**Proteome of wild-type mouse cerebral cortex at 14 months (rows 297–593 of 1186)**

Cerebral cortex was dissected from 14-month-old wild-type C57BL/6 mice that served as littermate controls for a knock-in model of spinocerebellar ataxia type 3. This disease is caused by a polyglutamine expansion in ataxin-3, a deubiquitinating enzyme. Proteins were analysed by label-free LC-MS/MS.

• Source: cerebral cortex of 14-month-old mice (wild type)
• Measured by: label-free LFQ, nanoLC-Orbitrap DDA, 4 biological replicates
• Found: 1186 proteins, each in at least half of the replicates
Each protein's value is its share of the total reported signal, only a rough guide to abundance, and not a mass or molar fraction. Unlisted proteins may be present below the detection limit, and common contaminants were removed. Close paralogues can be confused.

Glutamine amidotransferase-like class 1 domain-containing protein 3, mitochondrial (Gatd3): 500 ppm; Rabphilin-3A (Rph3a): 500 ppm; Serine/threonine-protein phosphatase 2A catalytic subunit alpha isoform (Ppp2ca/Ppp2cb): 500 ppm; NADH dehydrogenase [ubiquinone] 1 alpha subcomplex subunit 8 (Ndufa8): 500 ppm; GTP-binding nuclear protein Ran (Ran/Rasl2-9): 490 ppm; Gamma-soluble NSF attachment protein (Napg): 480 ppm; Stathmin (Stmn1): 480 ppm; N(G),N(G)-dimethylarginine dimethylaminohydrolase 1 (Ddah1): 480 ppm; Adenylyl cyclase-associated protein 2 (Cap2): 480 ppm.
NADH dehydrogenase [ubiquinone] iron-sulfur protein 3, mitochondrial (Ndufs3): 470 ppm; NADH dehydrogenase [ubiquinone] iron-sulfur protein 2, mitochondrial (Ndufs2): 470 ppm; Mitochondrial glutamate carrier 1 (Slc25a22): 470 ppm; NADH dehydrogenase [ubiquinone] iron-sulfur protein 6, mitochondrial (Ndufs6): 470 ppm; Serine/threonine-protein phosphatase PP1-beta catalytic subunit (Ppp1cb): 470 ppm; Phytanoyl-CoA hydroxylase-interacting protein (Phyhip): 470 ppm; Dynactin subunit 2 (Dctn2): 460 ppm; Elongation factor 1-gamma (Eef1g): 460 ppm; Alpha-actinin-4 (Actn4): 460 ppm.
Profilin-1 (Pfn1): 460 ppm; Amino acid transporter heavy chain SLC3A2 (Slc3a2): 450 ppm; Immunoglobulin superfamily member 8 (Igsf8): 450 ppm; Mitochondrial 2-oxoglutarate/malate carrier protein (Slc25a11): 450 ppm; F-actin-capping protein subunit alpha-2 (Capza2): 450 ppm; Transcriptional activator protein Pur-alpha (Pura): 450 ppm; Band 4.1-like protein 1 (Epb41l1): 440 ppm; Dual specificity mitogen-activated protein kinase kinase 1 (Map2k1): 440 ppm; Profilin-2 (Pfn2): 440 ppm.
Cysteine and glycine-rich protein 1 (Csrp1): 440 ppm; Aldehyde dehydrogenase, mitochondrial (Aldh2): 440 ppm; Adenosine 5'-monophosphoramidase HINT1 (Hint1): 440 ppm; Myelin-associated glycoprotein (Mag): 440 ppm; PHD finger protein 24 (Phf24): 440 ppm; Actin-related protein 2/3 complex subunit 1A (Arpc1a): 440 ppm; Receptor-type tyrosine-protein phosphatase zeta (Ptprz1): 440 ppm; V-type proton ATPase subunit G 2 (Atp6v1g2): 440 ppm; Vesicular glutamate transporter 1 (Slc17a7): 440 ppm.
Calmodulin regulator protein PCP4 (Pcp4): 440 ppm; Heat shock 70 kDa protein 4L (Hspa4l): 430 ppm; Eukaryotic initiation factor 4A-II (Eif4a2): 430 ppm; Pyruvate carboxylase, mitochondrial (Pc): 430 ppm; Heterogeneous nuclear ribonucleoprotein L (Hnrnpl): 430 ppm; Glial fibrillary acidic protein (Gfap): 420 ppm; Ferritin heavy chain (Fth1): 420 ppm; Ubiquitin carboxyl-terminal hydrolase 5 (Usp5): 420 ppm; Parkinson disease protein 7 homolog (Park7): 420 ppm.
Synaptic vesicle glycoprotein 2A (Sv2a): 420 ppm; Ras-related protein Rab-2A (Rab2a/Rab2b): 420 ppm; Paralemmin-1 (Palm): 410 ppm; Secernin-1 (Scrn1): 410 ppm; Protein kinase C beta type (Prkcb): 410 ppm; Fatty acid synthase (Fasn): 410 ppm; Actin-related protein 2/3 complex subunit 2 (Arpc2): 410 ppm; Auxilin (Dnajc6): 410 ppm; Ras-related protein Rab-14 (Rab14): 410 ppm.
Calbindin (Calb1): 410 ppm; Actin-related protein 2 (Actr2): 400 ppm; Oxidation resistance protein 1 (Oxr1): 400 ppm; Beta-adducin (Add2): 400 ppm; Lactoylglutathione lyase (Glo1): 400 ppm; Neurocan core protein (Ncan): 400 ppm; Nck-associated protein 1 (Nckap1): 400 ppm; Guanine nucleotide-binding protein G(q) subunit alpha (Gnaq): 390 ppm; Myosin light polypeptide 6 (Myl6): 390 ppm.
Cytochrome c oxidase subunit 7A2, mitochondrial (Cox7a2): 380 ppm; Pyridoxal kinase (Pdxk): 380 ppm; Matrin-3 (Matr3): 380 ppm; T-complex protein 1 subunit theta (Cct8): 380 ppm; BAR/IMD domain-containing adapter protein 2 (Baiap2): 370 ppm; Transforming protein RhoA (Rhoa/Rhoc): 370 ppm; Ubiquitin-conjugating enzyme E2 N (Ube2n): 370 ppm; Actin-related protein 2/3 complex subunit 4 (Arpc4): 370 ppm; Beta-centractin (Actr1b): 370 ppm.
Destrin (Dstn): 370 ppm; Homer protein homolog 1 (Homer1): 370 ppm; Disks large homolog 1 (Dlg1): 370 ppm; Heat shock protein 105 kDa (Hsph1): 360 ppm; Protein kinase C gamma type (Prkcg): 360 ppm; Annexin A5 (Anxa5): 360 ppm; NADH dehydrogenase [ubiquinone] 1 alpha subcomplex subunit 9, mitochondrial (Ndufa9): 360 ppm; Opioid binding protein/cell adhesion molecule-like (Opcml): 360 ppm; Neuromodulin (Gap43): 360 ppm.
Clathrin light chain A (Clta): 360 ppm; DmX-like protein 2 (Dmxl2): 350 ppm; Limbic system-associated membrane protein (Lsamp): 350 ppm; SRC kinase signaling inhibitor 1 (Srcin1): 350 ppm; Endoplasmin (Hsp90b1): 350 ppm; Cytochrome b-c1 complex subunit 8 (Uqcrq): 340 ppm; Cytochrome b-c1 complex subunit 7 (Uqcrb): 340 ppm; Serine/threonine-protein kinase PAK 1 (Pak1): 340 ppm; Synaptic vesicle glycoprotein 2B (Sv2b): 340 ppm.
Neurogranin (Nrgn): 340 ppm; T-complex protein 1 subunit alpha (Tcp1): 340 ppm; Actin-related protein 2/3 complex subunit 3 (Arpc3): 340 ppm; Prohibitin-2 (Phb2): 340 ppm; ATP synthase F(0) complex subunit f, mitochondrial (Atp5mf): 340 ppm; Isoaspartyl peptidase/L-asparaginase (Asrgl1): 340 ppm; Phosphoserine aminotransferase (Psat1): 330 ppm; Adenylate kinase isoenzyme 1 (Ak1): 330 ppm; Dihydropyrimidinase-related protein 4 (Dpysl4): 330 ppm.
F-actin-capping protein subunit beta (Capzb): 330 ppm; Cell adhesion molecule 2 (Cadm2): 330 ppm; AP-1 complex subunit beta-1 (Ap1b1): 330 ppm; Clathrin light chain B (Cltb): 330 ppm; Small ribosomal subunit protein uS3 (Rps3): 330 ppm; C-terminal-binding protein 1 (Ctbp1): 330 ppm; Heterogeneous nuclear ribonucleoprotein D0 (Hnrnpd): 330 ppm; Phosphatidylinositol transfer protein alpha isoform (Pitpna): 330 ppm; NADH dehydrogenase [ubiquinone] flavoprotein 2, mitochondrial (Ndufv2): 320 ppm.
Protein piccolo (Pclo): 320 ppm; Septin-8 (Septin8): 320 ppm; Heterogeneous nuclear ribonucleoprotein H2 (Hnrnph2): 320 ppm; CB1 cannabinoid receptor-interacting protein 1 (Cnrip1): 320 ppm; Inositol monophosphatase 1 (Impa1): 320 ppm; Cell adhesion molecule 3 (Cadm3): 320 ppm; T-complex protein 1 subunit beta (Cct2): 320 ppm; Epsin-1 (Epn1): 320 ppm; ATP synthase F(1) complex subunit delta, mitochondrial (Atp5f1d): 320 ppm.
DnaJ homolog subfamily C member 5 (Dnajc5): 310 ppm; T-complex protein 1 subunit gamma (Cct3): 310 ppm; Vesicle-associated membrane protein-associated protein A (Vapa): 310 ppm; NADH dehydrogenase [ubiquinone] 1 alpha subcomplex subunit 12 (Ndufa12): 310 ppm; Microtubule-associated protein 1 light chain 3 alpha (Map1lc3a): 310 ppm; Dynamin-like GTPase OPA1, mitochondrial (Opa1): 300 ppm; cAMP-dependent protein kinase type II-beta regulatory subunit (Prkar2b): 300 ppm; Complement component 1 Q subcomponent-binding protein, mitochondrial (C1qbp): 300 ppm; D-3-phosphoglycerate dehydrogenase (Phgdh): 300 ppm.
Histone H1.0 (H1-0): 300 ppm; Thioredoxin-dependent peroxide reductase, mitochondrial (Prdx3): 300 ppm; Splicing factor, proline- and glutamine-rich (Sfpq): 300 ppm; Catenin beta-1 (Ctnnb1): 300 ppm; Tropomodulin-2 (Tmod2): 300 ppm; Protein-L-isoaspartate(D-aspartate) O-methyltransferase (Pcmt1): 300 ppm; Small ribosomal subunit protein uS2 (Rpsa): 300 ppm; Acyl carrier protein, mitochondrial (Ndufab1): 300 ppm; Disks large homolog 2 (Dlg2): 290 ppm.
Prohibitin 1 (Phb1): 290 ppm; AP-2 complex subunit sigma (Ap2s1): 290 ppm; Protein NipSnap homolog 1 (Nipsnap1): 290 ppm; Fatty acid-binding protein 5 (Fabp5): 290 ppm; MAGUK p55 subfamily member 2 (Mpp2): 290 ppm; Ras-related protein Rab-11B (Rab11b): 290 ppm; Leucine-rich glioma-inactivated protein 1 (Lgi1): 290 ppm; Succinate dehydrogenase [ubiquinone] iron-sulfur subunit, mitochondrial (Sdhb): 290 ppm; Neuronal membrane glycoprotein M6-b (Gpm6b): 290 ppm.
Voltage-dependent calcium channel subunit alpha-2/delta-1 (Cacna2d1): 290 ppm; Src substrate cortactin (Cttn): 280 ppm; Myotrophin (Mtpn): 280 ppm; Cathepsin D (Ctsd): 280 ppm; Phosphatidylinositol 4-phosphate 5-kinase type-1 gamma (Pip5k1c): 280 ppm; Calnexin (Canx): 280 ppm; Cytosolic 10-formyltetrahydrofolate dehydrogenase (Aldh1l1): 280 ppm; Astrocytic phosphoprotein PEA-15 (Pea15): 280 ppm; Polyadenylate-binding protein 1 (Pabpc1): 280 ppm.
Transaldolase (Taldo1): 280 ppm; T-complex protein 1 subunit epsilon (Cct5): 280 ppm; Vacuolar protein sorting-associated protein 35 (Vps35): 280 ppm; Tropomyosin 1, alpha (Tpm1): 280 ppm; Guanine nucleotide-binding protein subunit beta-5 (Gnb5): 280 ppm; NADH dehydrogenase [ubiquinone] 1 beta subcomplex subunit 10 (Ndufb10): 270 ppm; Rho GTPase-activating protein 1 (Arhgap1): 270 ppm; NADH dehydrogenase [ubiquinone] 1 alpha subcomplex subunit 6 (Ndufa6): 270 ppm; Endophilin-B2 (Sh3glb2): 270 ppm.
Synaptogyrin-3 (Syngr3): 270 ppm; Guanine nucleotide-binding protein G(i) subunit alpha-1 (Gnai1): 260 ppm; Nucleolin (Ncl): 260 ppm; V-type proton ATPase subunit D (Atp6v1d): 260 ppm; CD81 antigen (Cd81): 260 ppm; ATP-dependent 6-phosphofructokinase, liver type (Pfkl): 260 ppm; Platelet-activating factor acetylhydrolase IB subunit beta (Pafah1b1): 260 ppm; Adaptin ear-binding coat-associated protein 1 (Necap1): 260 ppm; Hypoxanthine-guanine phosphoribosyltransferase (Hprt1): 260 ppm.
Elongation factor 1-beta (Eef1b): 260 ppm; ATP synthase F(0) complex subunit e, mitochondrial (Atp5me): 260 ppm; Cell division control protein 42 homolog (Cdc42): 250 ppm; Aldo-keto reductase family 1 member B1 (Akr1b1): 250 ppm; Band 4.1-like protein 2 (Epb41l2): 250 ppm; NADH dehydrogenase [ubiquinone] 1 alpha subcomplex subunit 13 (Ndufa13): 250 ppm; Hyaluronan and proteoglycan link protein 1 (Hapln1): 250 ppm; Oligodendrocyte-myelin glycoprotein (Omg): 250 ppm; Large ribosomal subunit protein P2 (Rplp2): 250 ppm.
Neurofilament heavy polypeptide (Nefh): 250 ppm; V-type proton ATPase subunit F (Atp6v1f): 240 ppm; S-phase kinase-associated protein 1 (Skp1): 240 ppm; Poly(rC)-binding protein 1 (Pcbp1): 240 ppm; Heterogeneous nuclear ribonucleoprotein A1 (Hnrnpa1): 240 ppm; Sodium/calcium exchanger 2 (Slc8a2): 240 ppm; Neuronal cell adhesion molecule (Nrcam): 240 ppm; Cytochrome b-c1 complex subunit 6, mitochondrial (Uqcrh): 240 ppm; Annexin A6 (Anxa6): 240 ppm.
Mitochondrial import receptor subunit TOM70 (Tomm70): 240 ppm; cAMP-dependent protein kinase catalytic subunit beta (Prkacb): 240 ppm; Phytanoyl-CoA hydroxylase-interacting protein-like (Phyhipl): 240 ppm; Serotransferrin (Tf): 240 ppm; Methylglutaconyl-CoA hydratase, mitochondrial (Auh): 240 ppm; Carbonyl reductase [NADPH] 1 (Cbr1): 230 ppm; G protein-regulated inducer of neurite outgrowth 1 (Gprin1): 230 ppm; Heterogeneous nuclear ribonucleoprotein A0 (Hnrnpa0): 230 ppm; Platelet-activating factor acetylhydrolase IB subunit alpha2 (Pafah1b2): 230 ppm.
LIM and SH3 domain protein 1 (Lasp1): 230 ppm; Vimentin (Vim): 230 ppm; ATP-citrate synthase (Acly): 230 ppm; Alpha-soluble NSF attachment protein (Napa): 230 ppm; S-formylglutathione hydrolase (Esd): 230 ppm; Dynactin subunit 1 (Dctn1): 230 ppm; Ras-related protein Rab-5A (Rab5a): 230 ppm; Actin-binding protein WASF1 (Wasf1): 230 ppm; ATP synthase F(0) complex subunit k, mitochondrial (Atp5mk): 230 ppm.
Eukaryotic translation initiation factor 5A-1 (Eif5a): 230 ppm; Dematin (Dmtn): 230 ppm; ATP synthase F(0) complex subunit g, mitochondrial (Atp5mg): 220 ppm; Contactin-associated protein 1 (Cntnap1): 220 ppm; Cytochrome b-c1 complex subunit 9 (Uqcr10): 220 ppm; Proteasome subunit alpha type-5 (Psma5): 220 ppm; Poly(rC)-binding protein 2 (Pcbp2): 220 ppm; D-beta-hydroxybutyrate dehydrogenase, mitochondrial (Bdh1): 220 ppm; Ras-related protein Rap-1A (Rap1a): 220 ppm.
Acidic leucine-rich nuclear phosphoprotein 32 family member A (Anp32a): 220 ppm; Proline-rich transmembrane protein 2 (Prrt2): 220 ppm; GTPase HRas (Hras): 220 ppm; NADH dehydrogenase [ubiquinone] 1 beta subcomplex subunit 9 (Ndufb9): 220 ppm; Mitochondrial proton/calcium exchanger protein (Letm1): 220 ppm; Ras-related protein Ral-A (Rala/Ralb): 220 ppm; Cytochrome c oxidase subunit 6A1, mitochondrial (Cox6a1): 220 ppm; Mitochondrial carrier homolog 2 (Mtch2): 220 ppm; T-complex protein 1 subunit zeta (Cct6a): 220 ppm.
Sodium- and chloride-dependent GABA transporter 3 (Slc6a11): 210 ppm; Ketimine reductase mu-crystallin (Crym): 210 ppm; SH3-containing GRB2-like protein 3-interacting protein 1 (Sgip1): 210 ppm; Neurocalcin-delta (Ncald): 210 ppm; Protein lin-7 homolog A (Lin7a): 210 ppm; Coronin-1C (Coro1c): 210 ppm; Prelamin-A/C (Lmna): 210 ppm; EH domain-containing protein 3 (Ehd3): 210 ppm; Myristoylated alanine-rich C-kinase substrate (Marcks): 210 ppm.
Synaptogyrin-1 (Syngr1): 210 ppm; Protein phosphatase 1 regulatory subunit 7 (Ppp1r7): 210 ppm; Ubiquitin-conjugating enzyme E2 variant 2 (Ube2v2): 210 ppm; Probable ATP-dependent RNA helicase DDX5 (Ddx5): 210 ppm; Thioredoxin (Txn): 200 ppm; Large ribosomal subunit protein uL11 (Rpl12): 200 ppm; Sodium-driven chloride bicarbonate exchanger (Slc4a10): 200 ppm; Basigin (Bsg): 200 ppm; Dynamin-3 (Dnm3): 200 ppm.
Guanine nucleotide-binding protein G(z) subunit alpha (Gnaz): 200 ppm; NADH dehydrogenase [ubiquinone] 1 beta subcomplex subunit 8, mitochondrial (Ndufb8): 200 ppm; Microtubule-associated protein 4 (Map4): 200 ppm; Importin subunit beta-1 (Kpnb1): 200 ppm; T-complex protein 1 subunit delta (Cct4): 200 ppm; Inactive dipeptidyl peptidase 10 (Dpp10): 200 ppm; Sodium- and chloride-dependent GABA transporter 1 (Slc6a1): 200 ppm; Electrogenic sodium bicarbonate cotransporter 1 (Slc4a4): 200 ppm; Myosin regulatory light chain 12B (Myl12b/Myl9): 200 ppm.
NADH dehydrogenase [ubiquinone] iron-sulfur protein 5 (Ndufs5): 190 ppm; Hippocalcin-like protein 4 (Hpcal4): 190 ppm; Electron transfer flavoprotein subunit alpha, mitochondrial (Etfa): 190 ppm; Versican core protein (Vcan): 190 ppm; Protein MAL2 (Mal2): 190 ppm; Transcription elongation factor A protein-like 5 (Tceal5): 190 ppm; Serine/threonine-protein kinase DCLK1 (Dclk1): 190 ppm; Glyoxalase domain-containing protein 4 (Glod4): 190 ppm; Abl interactor 1 (Abi1): 190 ppm.
Nucleophosmin (Npm1): 190 ppm; Glutathione hydrolase 7 (Ggt7): 190 ppm; Disintegrin and metalloproteinase domain-containing protein 22 (Adam22): 190 ppm; 3'(2'),5'-bisphosphate nucleotidase 1 (Bpnt1): 190 ppm; Gephyrin (Gphn): 190 ppm; Alcohol dehydrogenase class-3 (Adh5): 190 ppm; Chronophin (Pdxp): 190 ppm; Heterogeneous nuclear ribonucleoproteins C1/C2 (Hnrnpc): 190 ppm; NADH dehydrogenase [ubiquinone] iron-sulfur protein 4, mitochondrial (Ndufs4): 190 ppm.
Proteasome subunit alpha type-6 (Psma6): 180 ppm; Glycogen synthase kinase-3 beta (Gsk3b): 180 ppm; Cell adhesion molecule 1 (Cadm1): 180 ppm; High mobility group protein B1 (Hmgb1): 180 ppm; Long-chain-fatty-acid--CoA ligase 6 (Acsl6): 180 ppm; Isocitrate dehydrogenase [NADP], mitochondrial (Idh2): 180 ppm; Secretory carrier-associated membrane protein 1 (Scamp1): 180 ppm; Microtubule-associated protein RP/EB family member 2 (Mapre2): 180 ppm; Eukaryotic translation initiation factor 4H (Eif4h): 180 ppm.
NADH dehydrogenase [ubiquinone] 1 alpha subcomplex subunit 5 (Ndufa5): 180 ppm; Large ribosomal subunit protein eL13 (Rpl13): 180 ppm; UMP-CMP kinase (Cmpk1): 180 ppm; Pyruvate dehydrogenase protein X component, mitochondrial (Pdhx): 180 ppm; Serine/threonine-protein phosphatase 2A 55 kDa regulatory subunit B alpha isoform (Ppp2r2a): 180 ppm; GTP-binding protein Di-Ras2 (Diras2): 170 ppm; Voltage-gated potassium channel subunit beta-2 (Kcnab2): 170 ppm; Membrane-associated progesterone receptor component 1 (Pgrmc1): 170 ppm; Long-chain specific acyl-CoA dehydrogenase, mitochondrial (Acadl): 170 ppm.
Methylmalonate-semialdehyde/malonate-semialdehyde dehydrogenase [acylating], mitochondrial (Aldh6a1): 170 ppm; T-complex protein 1 subunit eta (Cct7): 170 ppm; Glutamate receptor 2 (Gria2): 170 ppm; TOM1-like protein 2 (Tom1l2): 170 ppm; NADH dehydrogenase [ubiquinone] 1 beta subcomplex subunit 4 (Ndufb4): 170 ppm; NADH dehydrogenase [ubiquinone] 1 alpha subcomplex subunit 2 (Ndufa2): 170 ppm; NAD(P)H-hydrate epimerase (Naxe): 170 ppm; Phosphoglucomutase-1 (Pgm1): 170 ppm; Serine/threonine-protein phosphatase 2B catalytic subunit beta isoform (Ppp3cb): 170 ppm.